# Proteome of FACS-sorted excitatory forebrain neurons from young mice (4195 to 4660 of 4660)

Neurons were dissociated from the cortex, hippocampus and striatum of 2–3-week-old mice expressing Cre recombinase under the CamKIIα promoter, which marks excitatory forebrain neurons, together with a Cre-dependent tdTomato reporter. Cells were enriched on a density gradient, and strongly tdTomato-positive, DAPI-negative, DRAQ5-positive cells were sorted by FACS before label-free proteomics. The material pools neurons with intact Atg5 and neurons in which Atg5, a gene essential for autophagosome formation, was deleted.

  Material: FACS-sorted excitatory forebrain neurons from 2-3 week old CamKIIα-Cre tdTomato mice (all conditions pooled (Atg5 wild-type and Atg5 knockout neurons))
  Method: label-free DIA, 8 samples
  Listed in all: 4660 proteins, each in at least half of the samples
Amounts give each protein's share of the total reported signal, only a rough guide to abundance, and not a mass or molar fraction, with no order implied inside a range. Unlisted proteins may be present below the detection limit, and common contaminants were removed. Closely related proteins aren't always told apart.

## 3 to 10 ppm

| Symbol | Protein name |
| --- | --- |
| Abca3 | Phospholipid-transporting ATPase ABCA3 |
| Abhd3 | Phospholipase ABHD3 |
| Acbd5 | Acyl-CoA-binding domain-containing protein 5 |
| Adam10 | Disintegrin and metalloproteinase domain-containing protein 10 |
| Afdn | Afadin |
| Agfg2 | Arf-GAP domain and FG repeat-containing protein 2 |
| Akap10 | A-kinase anchor protein 10, mitochondrial |
| Amacr | Alpha-methylacyl-CoA racemase |
| Ankle2 | Ankyrin repeat and LEM domain-containing protein 2 |
| Apba2 | Amyloid-beta A4 precursor protein-binding family A member 2 |
| Arap2 | Arf-GAP with Rho-GAP domain, ANK repeat and PH domain-containing protein 2 |
| Arhgef1 | Rho guanine nucleotide exchange factor 1 |
| Ark2n | Protein ARK2N |
| Armh3 | Armadillo-like helical domain-containing protein 3 |
| Atg16l1 | Autophagy-related protein 16-1 |
| Brix1 | Ribosome biogenesis protein BRX1 homolog |
| Brms1l | Breast cancer metastasis-suppressor 1-like protein |
| Ccdc137 | Coiled-coil domain-containing protein 137 |
| Ccdc177 | Coiled-coil domain-containing protein 177 |
| Ccdc186 | Coiled-coil domain-containing protein 186 |
| Ccp110 | Centriolar coiled-coil protein of 110 kDa |
| Cdk12 | Cyclin-dependent kinase 12 |
| Celsr2 | Cadherin EGF LAG seven-pass G-type receptor 2 |
| Clmn | Calmin |
| Clvs2 | Clavesin-2 |
| Coq9 | Ubiquinone biosynthesis protein COQ9, mitochondrial |
| Cplx1 | Complexin-1 |
| Dab2ip | Disabled homolog 2-interacting protein |
| Depdc5 | GATOR1 complex protein DEPDC5 |
| Dhps | Deoxyhypusine synthase |
| Dicer1 | Endoribonuclease Dicer |
| Dpf3 | Zinc finger protein DPF3 |
| Dym | Dymeclin |
| Ehbp1 | EH domain-binding protein 1 |
| Elmo1 | Engulfment and cell motility protein 1 |
| Elmod2 | ELMO domain-containing protein 2 |
| Epc2 | Enhancer of polycomb homolog 2 |
| Esf1 | ESF1 homolog |
| Esrrg | Estrogen-related receptor gamma |
| Exoc6b | Exocyst complex component 6B |
| Fa2h | Fatty acid 2-hydroxylase |
| Fbxl19 | F-box/LRR-repeat protein 19 |
| Fkbp15 | FK506-binding protein 15 |
| Flywch1 | FLYWCH-type zinc finger-containing protein 1 |
| Fmnl2 | Formin-like protein 2 |
| Ftsj3 | pre-rRNA 2'-O-ribose RNA methyltransferase FTSJ3 |
| Gabra3 | Gamma-aminobutyric acid receptor subunit alpha-3 |
| Ggh | Gamma-glutamyl hydrolase |
| Glrb | Glycine receptor subunit beta |
| Grm2 | Metabotropic glutamate receptor 2 |
| Grm3 | Metabotropic glutamate receptor 3 |
| Gse1 | Genetic suppressor element 1 |
| H6pd | GDH/6PGL endoplasmic bifunctional protein |
| Hdac4 | Histone deacetylase 4 |
| Hecw2 | E3 ubiquitin-protein ligase HECW2 |
| Hirip3 | HIRA-interacting protein 3 |
| Igsf21 | Immunoglobulin superfamily member 21 |
| Ikbkb | Inhibitor of nuclear factor kappa-B kinase subunit beta |
| Ing3 | Inhibitor of growth protein 3 |
| Ints12 | Integrator complex subunit 12 |
| Itpk1 | Inositol-tetrakisphosphate 1-kinase |
| Jak1 | Tyrosine-protein kinase JAK1 |
| Jmjd1c | Probable JmjC domain-containing histone demethylation protein 2C |
| Kcnma1 | Calcium-activated potassium channel subunit alpha-1 |
| Kdm5b | Lysine-specific demethylase 5B |
| Kiaa2013 | Uncharacterized protein KIAA2013 |
| Kin | DNA/RNA-binding protein KIN17 |
| Kmt2d | Histone-lysine N-methyltransferase 2D |
| Lgi3 | Leucine-rich repeat LGI family member 3 |
| Limch1 | LIM and calponin homology domains-containing protein 1 |
| Lpcat1 | Lysophosphatidylcholine acyltransferase 1 |
| Lrp1b | Low-density lipoprotein receptor-related protein 1B |
| Lrrc7 | Leucine-rich repeat-containing protein 7 |
| Lzts3 | Leucine zipper putative tumor suppressor 3 |
| Magi2 | Membrane-associated guanylate kinase, WW and PDZ domain-containing protein 2 |
| Manea | Glycoprotein endo-alpha-1,2-mannosidase |
| Mars2 | Methionine--tRNA ligase, mitochondrial |
| Mblac2 | Acyl-coenzyme A thioesterase MBLAC2 |
| Mecr | Enoyl-[acyl-carrier-protein] reductase, mitochondrial |
| Med15 | Mediator of RNA polymerase II transcription subunit 15 |
| Med27 | Mediator of RNA polymerase II transcription subunit 27 |
| Med4 | Mediator of RNA polymerase II transcription subunit 4 |
| Memo1 | Protein MEMO1 |
| Mettl13 | eEF1A lysine and N-terminal methyltransferase |
| Mfsd10 | Major facilitator superfamily domain-containing protein 10 |
| Mgrn1 | E3 ubiquitin-protein ligase MGRN1 |
| Mib2 | E3 ubiquitin-protein ligase MIB2 |
| Mki67 | Proliferation marker protein Ki-67 |
| Mllt3 | Protein AF-9 |
| Mms19 | MMS19 nucleotide excision repair protein homolog |
| Mob1b/Mob1a | MOB kinase activator 1B |
| Msto1 | Protein misato homolog 1 |
| Mtcl2 | Microtubule cross-linking factor 2 |
| Mtmr6 | Phosphatidylinositol-3,5-bisphosphate 3-phosphatase MTMR6 |
| Myorg | Myogenesis-regulating glycosidase |
| Naa20 | N-alpha-acetyltransferase 20 |
| Ndufaf7 | Protein arginine methyltransferase NDUFAF7, mitochondrial |
| Nfrkb | Nuclear factor related to kappa-B-binding protein |
| Nit2 | Omega-amidase NIT2 |
| Nlgn2/Nlgn1 | Neuroligin-2 |
| Nlgn4l | Neuroligin 4-like |
| Noc2l | Nucleolar complex protein 2 homolog |
| Nol7 | U3 small nucleolar RNA-associated protein NOL7 |
| Npl | N-acetylneuraminate lyase |
| Nrxn2 | Neurexin-2 |
| Nsd1 | Histone-lysine N-methyltransferase, H3 lysine-36 specific |
| Nt5m | 5'(3')-deoxyribonucleotidase, mitochondrial |
| Olfm2 | Noelin-2 |
| Padi2 | Protein-arginine deiminase type-2 |
| Pafah1b2 | Platelet-activating factor acetylhydrolase IB subunit alpha2 |
| Pak5 | Serine/threonine-protein kinase PAK 5 |
| Paqr3 | Progestin and adipoQ receptor family member 3 |
| Parva | Alpha-parvin |
| Pdcl | Phosducin-like protein |
| Pja1 | E3 ubiquitin-protein ligase Praja-1 |
| Pold1 | DNA polymerase delta catalytic subunit |
| Pop4 | Ribonuclease P protein subunit p29 |
| Ppp4r4 | Serine/threonine-protein phosphatase 4 regulatory subunit 4 |
| Pptc7 | Protein phosphatase PTC7 homolog |
| Ptprn2 | Receptor-type tyrosine-protein phosphatase N2 |
| Pus7l | Pseudouridylate synthase PUS7L |
| Pxk | PX domain-containing protein kinase-like protein |
| Rab2b | Ras-related protein Rab-2B |
| Rab8a | Ras-related protein Rab-8A |
| Ranbp6 | Ran-binding protein 6 |
| Rbsn | Rabenosyn-5 |
| Recql | ATP-dependent DNA helicase Q1 |
| Rfx1/Rfx3 | MHC class II regulatory factor RFX1 |
| Rgs10 | Regulator of G-protein signaling 10 |
| Rgs8 | Regulator of G-protein signaling 8 |
| Rit2 | GTP-binding protein Rit2 |
| Rmnd1 | Required for meiotic nuclear division protein 1 homolog |
| Rpl7l1 | Large ribosomal subunit protein uL30-like 1 |
| Rpusd2 | Pseudouridylate synthase RPUSD2 |
| Rrm1 | Ribonucleoside-diphosphate reductase large subunit |
| Rrm2b | Ribonucleoside-diphosphate reductase subunit M2 B |
| Scap | Sterol regulatory element-binding protein cleavage-activating protein |
| Scrn3 | Secernin-3 |
| Sec14l1 | SEC14-like protein 1 |
| Serpinb1a | Leukocyte elastase inhibitor A |
| Sesn3 | Sestrin-3 |
| Setd1b | Histone-lysine N-methyltransferase SETD1B |
| Sf3b5 | Splicing factor 3B subunit 5 |
| Sgf29 | SAGA-associated factor 29 |
| Sh2b1 | SH2B adapter protein 1 |
| Shank2 | SH3 and multiple ankyrin repeat domains protein 2 |
| Slc12a9 | Solute carrier family 12 member 9 |
| Slc25a18 | Mitochondrial glutamate carrier 2 |
| Slc30a6 | Zinc transporter 6 |
| Slc6a1 | Sodium- and chloride-dependent GABA transporter 1 |
| Slx4ip | Protein SLX4IP |
| Smyd5 | Protein-lysine N-trimethyltransferase SMYD5 |
| Sowaha | Ankyrin repeat domain-containing protein SOWAHA |
| St8sia5 | Alpha-2,8-sialyltransferase 8E |
| Stambp | STAM-binding protein |
| Syn3 | Synapsin-3 |
| Synrg | Synergin gamma |
| Taf9 | Transcription initiation factor TFIID subunit 9 |
| Tcf4 | Transcription factor 4 |
| Tjp2 | Tight junction protein 2 |
| Tmem132a | Transmembrane protein 132A |
| Tmem259 | Membralin |
| Tmem41a | Transmembrane protein 41A |
| Tollip | Toll-interacting protein |
| Tom1 | Target of Myb1 membrane trafficking protein |
| Tpmt | Thiopurine S-methyltransferase |
| Trim41 | E3 ubiquitin-protein ligase TRIM41 |
| Tspan2 | Tetraspanin-2 |
| Ubr2 | E3 ubiquitin-protein ligase UBR2 |
| Unc13a | Protein unc-13 homolog A |
| Unc80 | Protein unc-80 homolog |
| Usp13 | Ubiquitin carboxyl-terminal hydrolase 13 |
| Utp15 | U3 small nucleolar RNA-associated protein 15 homolog |
| Vps13a | Intermembrane lipid transfer protein VPS13A |
| Vps28 | Vacuolar protein sorting-associated protein 28 homolog |
| Washc1 | WASH complex subunit 1 |
| Wnk2 | Serine/threonine-protein kinase WNK2 |
| Xpo6 | Exportin-6 |
| Xxylt1 | Xyloside xylosyltransferase 1 |
| Zbtb8os | Protein archease |
| Zcrb1 | Zinc finger CCHC-type and RNA-binding motif-containing protein 1 |
| Zfp37 | Zinc finger protein 37 |
| Zw10 | Centromere/kinetochore protein zw10 homolog |

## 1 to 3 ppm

| Gene | Description |
| --- | --- |
| Abhd4 | (Lyso)-N-acylphosphatidylethanolamine lipase |
| Acad11 | Acyl-CoA dehydrogenase family member 11 |
| Acot2 | Acyl-coenzyme A thioesterase 2, mitochondrial |
| Acy1 | Aminoacylase-1 |
| Adam11 | Disintegrin and metalloproteinase domain-containing protein 11 |
| Adgrb2 | Adhesion G protein-coupled receptor B2 |
| Agpat5 | 1-acyl-sn-glycerol-3-phosphate acyltransferase epsilon |
| Akap1 | A-kinase anchor protein 1, mitochondrial |
| Arc | Activity-regulated cytoskeleton-associated protein |
| Arfgap3 | ADP-ribosylation factor GTPase-activating protein 3 |
| Arfrp1 | ADP-ribosylation factor-related protein 1 |
| Arl6 | ADP-ribosylation factor-like protein 6 |
| Armcx2 | Armadillo repeat-containing X-linked protein 2 |
| Asap2 | Arf-GAP with SH3 domain, ANK repeat and PH domain-containing protein 2 |
| Ascc1 | Activating signal cointegrator 1 complex subunit 1 |
| Atg5 | Autophagy protein 5 |
| Atg7 | Ubiquitin-like modifier-activating enzyme ATG7 |
| Auts2 | Autism susceptibility gene 2 protein homolog |
| Bcan | Brevican core protein |
| Brd7 | Bromodomain-containing protein 7 |
| Bsn | Protein bassoon |
| Cacna1b | Voltage-dependent N-type calcium channel subunit alpha-1B |
| Ccnl1 | Cyclin-L1 |
| Cdc42ep4 | Cdc42 effector protein 4 |
| Cdk5r2 | Cyclin-dependent kinase 5 activator 2 |
| Cfap418 | Cilia- and flagella-associated protein 418 |
| Chd1 | Chromodomain-helicase-DNA-binding protein 1 |
| Chd6 | Chromodomain-helicase-DNA-binding protein 6 |
| Coq3 | Ubiquinone biosynthesis O-methyltransferase, mitochondrial |
| Coro2a | Coronin-2A |
| Cpne2 | Copine-2 |
| Dagla | Diacylglycerol lipase-alpha |
| Dcaf13 | DDB1- and CUL4-associated factor 13 |
| Dcp1a | mRNA-decapping enzyme 1A |
| Ddah2 | Putative hydrolase DDAH2 |
| Ddc | Aromatic-L-amino-acid decarboxylase |
| Ddx54 | ATP-dependent RNA helicase DDX54 |
| Dhx33 | ATP-dependent RNA helicase DHX33 |
| Dlgap3 | Disks large-associated protein 3 |
| Dlx6 | Homeobox protein DLX-6 |
| Dmac2l | ATP synthase subunit s, mitochondrial |
| Dnaaf9 | Dynein axonemal assembly factor 9 |
| Dnajc18 | DnaJ homolog subfamily C member 18 |
| Dnajc27 | DnaJ homolog subfamily C member 27 |
| Efcab14 | EF-hand calcium-binding domain-containing protein 14 |
| Ell | RNA polymerase II elongation factor ELL |
| Elp6 | Elongator complex protein 6 |
| Entpd4 | Ectonucleoside triphosphate diphosphohydrolase 4 |
| Ess2 | Splicing factor ESS-2 homolog |
| Fahd1 | Oxaloacetate tautomerase FAHD1, mitochondrial |
| Fiz1 | Flt3-interacting zinc finger protein 1 |
| Flii | Protein flightless-1 homolog |
| Fxyd6 | FXYD domain-containing ion transport regulator 6 |
| Gabra4 | Gamma-aminobutyric acid receptor subunit alpha-4 |
| Gng12 | Guanine nucleotide-binding protein G(I)/G(S)/G(O) subunit gamma-12 |
| Gon4l | GON-4-like protein |
| Gpatch4 | G patch domain-containing protein 4 |
| Grik2 | Glutamate receptor ionotropic, kainate 2 |
| Gsdma | Gasdermin-A |
| Gstm7 | Glutathione S-transferase Mu 7 |
| Hace1 | E3 ubiquitin-protein ligase HACE1 |
| Hdac5 | Histone deacetylase 5 |
| Hmbs | Porphobilinogen deaminase |
| Hycc2 | Hyccin 2 |
| Imp4 | U3 small nucleolar ribonucleoprotein protein IMP4 |
| Iqcb1 | IQ calmodulin-binding motif-containing protein 1 |
| Irs2 | Insulin receptor substrate 2 |
| Islr2 | Immunoglobulin superfamily containing leucine-rich repeat protein 2 |
| Itgam | Integrin alpha-M |
| Itpr2 | Inositol 1,4,5-trisphosphate-gated calcium channel ITPR2 |
| Kdm1b | Lysine-specific histone demethylase 1B |
| Kifc2 | Kinesin-like protein KIFC2 |
| Klhl11 | Kelch-like protein 11 |
| Klhl36 | Kelch-like protein 36 |
| Kri1 | Protein KRI1 homolog |
| Lima1 | LIM domain and actin-binding protein 1 |
| Lmbrd1 | Lysosomal cobalamin transport escort protein LMBD1 |
| Lrif1 | Ligand-dependent nuclear receptor-interacting factor 1 |
| Lrrc14 | Leucine-rich repeat-containing protein 14 |
| Ltn1 | E3 ubiquitin-protein ligase listerin |
| Lzts1 | Leucine zipper putative tumor suppressor 1 |
| Magee1 | Melanoma-associated antigen E1 |
| Man2c1 | Alpha-mannosidase 2C1 |
| Mapk11 | Mitogen-activated protein kinase 11 |
| Mast1 | Microtubule-associated serine/threonine-protein kinase 1 |
| Mctp1 | Multiple C2 and transmembrane domain-containing protein 1 |
| Mdm1 | Nuclear protein MDM1 |
| Med12 | Mediator of RNA polymerase II transcription subunit 12 |
| Mef2a | Myocyte-specific enhancer factor 2A |
| Mgat5 | Alpha-1,6-mannosylglycoprotein 6-beta-N-acetylglucosaminyltransferase A |
| Mindy2 | Ubiquitin carboxyl-terminal hydrolase MINDY-2 |
| Mkln1 | Muskelin |
| Mrpl14 | Large ribosomal subunit protein uL14m |
| Mrpl15 | Large ribosomal subunit protein uL15m |
| Mrpl3 | Large ribosomal subunit protein uL3m |
| Mrtfa | Myocardin-related transcription factor A |
| Myh14 | Myosin-14 |
| Ncan | Neurocan core protein |
| Ncoa3 | Nuclear receptor coactivator 3 |
| Ndfip2 | NEDD4 family-interacting protein 2 |
| Nefh | Neurofilament heavy polypeptide |
| Nek9 | Serine/threonine-protein kinase Nek9 |
| Nfu1 | NFU1 iron-sulfur cluster scaffold homolog, mitochondrial |
| Nfya | Nuclear transcription factor Y subunit alpha |
| Ngdn | Neuroguidin |
| Nhsl2 | NHS-like protein 2 |
| Nlrx1 | NLR family member X1 |
| Nmd3 | 60S ribosomal export protein NMD3 |
| Noc4l | Nucleolar complex protein 4 homolog |
| Nol10 | Nucleolar protein 10 |
| Nol8 | Nucleolar protein 8 |
| Nos1ap | Carboxyl-terminal PDZ ligand of neuronal nitric oxide synthase protein |
| Nprl3 | GATOR1 complex protein NPRL3 |
| Nrde2 | Nuclear exosome regulator NRDE2 |
| Nsmce1 | Non-structural maintenance of chromosomes element 1 homolog |
| Nudt16 | U8 snoRNA-decapping enzyme |
| Ocrl | Inositol polyphosphate 5-phosphatase OCRL |
| Osbpl10 | Oxysterol-binding protein-related protein 10 |
| Otud7a | OTU domain-containing protein 7A |
| Oxnad1 | Oxidoreductase NAD-binding domain-containing protein 1 |
| Pclo | Protein piccolo |
| Pex16 | Peroxisomal membrane protein PEX16 |
| Phldb1 | Pleckstrin homology-like domain family B member 1 |
| Phospho2 | Pyridoxal phosphate phosphatase PHOSPHO2 |
| Pi4kb | Phosphatidylinositol 4-kinase beta |
| Pigb | GPI alpha-1,2-mannosyltransferase 3 |
| Pik3r1 | Phosphatidylinositol 3-kinase regulatory subunit alpha |
| Plcd1 | 1-phosphatidylinositol 4,5-bisphosphate phosphodiesterase delta-1 |
| Plxna2 | Plexin-A2 |
| Plxna4 | Plexin-A4 |
| Pnpla6 | Patatin-like phospholipase domain-containing protein 6 |
| Pold2 | DNA polymerase delta subunit 2 |
| Polr3b | DNA-directed RNA polymerase III subunit RPC2 |
| Pomgnt1 | Protein O-linked-mannose beta-1,2-N-acetylglucosaminyltransferase 1 |
| Ppp2r2c | Serine/threonine-protein phosphatase 2A 55 kDa regulatory subunit B gamma isoform |
| Ppp4r3b | Serine/threonine-protein phosphatase 4 regulatory subunit 3B |
| Ppp6r2 | Serine/threonine-protein phosphatase 6 regulatory subunit 2 |
| Prkaa2 | 5'-AMP-activated protein kinase catalytic subunit alpha-2 |
| Ptma | Prothymosin alpha |
| Ptprd | Receptor-type tyrosine-protein phosphatase delta |
| Ptpre | Receptor-type tyrosine-protein phosphatase epsilon |
| Ptprs/Ptprd | Receptor-type tyrosine-protein phosphatase S |
| Pwp1 | Periodic tryptophan protein 1 homolog |
| Rab31 | Ras-related protein Rab-31 |
| Rabl2 | Rab-like protein 2A |
| Rb1cc1 | RB1-inducible coiled-coil protein 1 |
| Rbm12b1 | RNA-binding protein 12B-A |
| Rbp1 | Retinol-binding protein 1 |
| Rcor2 | REST corepressor 2 |
| Rdh13 | Retinol dehydrogenase 13 |
| Rere | Arginine-glutamic acid dipeptide repeats protein |
| Retreg2 | Reticulophagy regulator 2 |
| Rfc1 | Replication factor C subunit 1 |
| Rif1 | Telomere-associated protein RIF1 |
| Rmc1 | Regulator of MON1-CCZ1 complex |
| Rnf25 | E3 ubiquitin-protein ligase RNF25 |
| Rrp36 | Ribosomal RNA processing protein 36 homolog |
| Samd4b | Protein Smaug homolog 2 |
| Scn8a | Sodium channel protein type 8 subunit alpha |
| Scrib | Protein scribble homolog |
| Sidt2 | SID1 transmembrane family member 2 |
| Sil1 | Nucleotide exchange factor SIL1 |
| Sipa1l2 | Signal-induced proliferation-associated 1-like protein 2 |
| Slc12a6 | Solute carrier family 12 member 6 |
| Slc1a1 | Excitatory amino acid transporter 3 |
| Smcr8 | Guanine nucleotide exchange protein SMCR8 |
| Smyd3 | Histone-lysine N-methyltransferase SMYD3 |
| Snip1 | Smad nuclear-interacting protein 1 |
| Snx13 | Sorting nexin-13 |
| Snx14 | Sorting nexin-14 |
| Snx9 | Sorting nexin-9 |
| Sox5 | Transcription factor SOX-5 |
| Sp3 | Transcription factor Sp3 |
| Spout1 | 28S rRNA (uridine-N(3))-methyltransferase |
| Spr | Sepiapterin reductase |
| Sqle | Squalene monooxygenase |
| Srfbp1 | Serum response factor-binding protein 1 |
| Srp19 | Signal recognition particle 19 kDa protein |
| Stk11ip | Serine/threonine-protein kinase 11-interacting protein |
| Stk38 | Serine/threonine-protein kinase 38 |
| Sts | Steryl-sulfatase |
| Surf1 | Surfeit locus protein 1 |
| Tab1 | TGF-beta-activated kinase 1 and MAP3K7-binding protein 1 |
| Tamalin | General receptor for phosphoinositides 1-associated scaffold protein |
| Tbc1d5 | TBC1 domain family member 5 |
| Tcp11l1 | T-complex protein 11-like protein 1 |
| Tdp1 | Tyrosyl-DNA phosphodiesterase 1 |
| Tex2 | Testis-expressed protein 2 |
| Tgs1 | Trimethylguanosine synthase |
| Tk2 | Thymidine kinase 2, mitochondrial |
| Tmed1 | Transmembrane emp24 domain-containing protein 1 |
| Tmem126b | Complex I assembly factor TMEM126B, mitochondrial |
| Tmem130 | Transmembrane protein 130 |
| Tmem163 | Transmembrane protein 163 |
| Tmem260 | Protein O-mannosyl-transferase TMEM260 |
| Tmem59l | Transmembrane protein 59-like |
| Tmem62 | Transmembrane protein 62 |
| Tmtc1 | Protein O-mannosyl-transferase TMTC1 |
| Tnks1bp1 | 182 kDa tankyrase-1-binding protein |
| Tnrc6b | Trinucleotide repeat-containing gene 6B protein |
| Tor2a | Torsin-2A |
| Tpst1 | Protein-tyrosine sulfotransferase 1 |
| Trmt61a | tRNA (adenine(58)-N(1))-methyltransferase catalytic subunit TRMT61A |
| Trmu | Mitochondrial tRNA-specific 2-thiouridylase 1 |
| Tsc1 | Hamartin |
| Tsen34 | tRNA-splicing endonuclease subunit Sen34 |
| Ttc9b | Tetratricopeptide repeat protein 9B |
| Ttyh3 | Protein tweety homolog 3 |
| Tubgcp3 | Gamma-tubulin complex component 3 |
| Tut7 | Terminal uridylyltransferase 7 |
| Txlng | Gamma-taxilin |
| Txndc16 | Thioredoxin domain-containing protein 16 |
| Uap1l1 | UDP-N-acetylhexosamine pyrophosphorylase-like protein 1 |
| Ube2e2 | Ubiquitin-conjugating enzyme E2 E2 |
| Ubp1 | Upstream-binding protein 1 |
| Ubqln4 | Ubiquilin-4 |
| Ubr1 | E3 ubiquitin-protein ligase UBR1 |
| Urod | Uroporphyrinogen decarboxylase |
| Usp27x | Ubiquitin carboxyl-terminal hydrolase 27 |
| Wdr75 | WD repeat-containing protein 75 |
| Wrap53 | Telomerase Cajal body protein 1 |
| Wwox | WW domain-containing oxidoreductase |
| Zbtb33 | Transcriptional regulator Kaiso |
| Znf131 | Zinc finger protein 131 |
| Znf280c | Zinc finger protein 280C |
| Zswim8 | Zinc finger SWIM domain-containing protein 8 |
| Zyx | Zyxin |

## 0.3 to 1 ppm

| Gene name | Protein |
| --- | --- |
| Acad10 | Acyl-CoA dehydrogenase family member 10 |
| Alg1 | Chitobiosyldiphosphodolichol beta-mannosyltransferase |
| Arpp21 | cAMP-regulated phosphoprotein 21 |
| Asic1 | Acid-sensing ion channel 1 |
| Atg4b | Cysteine protease ATG4B |
| Btbd9 | BTB/POZ domain-containing protein 9 |
| Cactin | Splicing factor Cactin |
| Carmil1 | F-actin-uncapping protein LRRC16A |
| Chmp5 | Charged multivesicular body protein 5 |
| Commd10 | COMM domain-containing protein 10 |
| Cyhr1 | Cysteine and histidine-rich protein 1 |
| Ddx52 | Probable ATP-dependent RNA helicase DDX52 |
| Dus2 | tRNA-dihydrouridine(20) synthase [NAD(P)+]-like |
| Fn3k | Fructosamine-3-kinase |
| Gkap1 | G kinase-anchoring protein 1 |
| Gpat4 | Glycerol-3-phosphate acyltransferase 4 |
| Gstz1 | Maleylacetoacetate isomerase |
| Haghl | Hydroxyacylglutathione hydrolase-like protein |
| Kcnj9 | G protein-activated inward rectifier potassium channel 3 |
| Kmt2b | Histone-lysine N-methyltransferase 2B |
| Lonp2 | Lon protease homolog 2, peroxisomal |
| LRWD1 | Leucine-rich repeat and WD repeat-containing protein 1 |
| Lyst | Lysosomal-trafficking regulator |
| Mavs | Mitochondrial antiviral-signaling protein |
| Micu2 | Calcium uptake protein 2, mitochondrial |
| Msl3 | MSL complex subunit 3 |
| Mtpap | Poly(A) RNA polymerase, mitochondrial |
| Mypop | Myb-related transcription factor, partner of profilin |
| N4bp1 | NEDD4-binding protein 1 |
| Nyap2 | Neuronal tyrosine-phosphorylated phosphoinositide-3-kinase adapter 2 |
| Pik3r2 | Phosphatidylinositol 3-kinase regulatory subunit beta |
| Ptprn | Receptor-type tyrosine-protein phosphatase-like N |
| Rabgap1l | Rab GTPase-activating protein 1-like |
| Ralbp1 | RalA-binding protein 1 |
| Rbfox1 | RNA binding protein fox-1 homolog 1 |
| Rnf168 | E3 ubiquitin-protein ligase RNF168 |
| Selenof | Selenoprotein F |
| Setx | Probable helicase senataxin |
| Slc1a4 | Neutral amino acid transporter A |
| Soat1 | Sterol O-acyltransferase 1 |
| Sp7 | Transcription factor Sp7 |
| Spire1 | Protein spire homolog 1 |
| Thumpd2 | U6 snRNA (guanine-N(2))-methyltransferase THUMPD2 |
| Tpgs1 | Tubulin polyglutamylase complex subunit 1 |
| Urgcp | Up-regulator of cell proliferation |
| Vps13b | Intermembrane lipid transfer protein VPS13B |
| Vps13c | Intermembrane lipid transfer protein VPS13C |
| Zc3h6 | Zinc finger CCCH domain-containing protein 6 |
| Zdbf2 | DBF4-type zinc finger-containing protein 2 homolog |
| Zfpm1 | Zinc finger protein ZFPM1 |
| Zfyve26 | Zinc finger FYVE domain-containing protein 26 |
| Znf827 | Zinc finger protein 827 |

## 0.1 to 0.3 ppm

| Gene | Protein |
| --- | --- |
| Ap4b1 | AP-4 complex subunit beta-1 |
| Nop9 | Nucleolar protein 9 |
| Ppan | Suppressor of SWI4 1 homolog |
| Rims2 | Regulating synaptic membrane exocytosis protein 2 |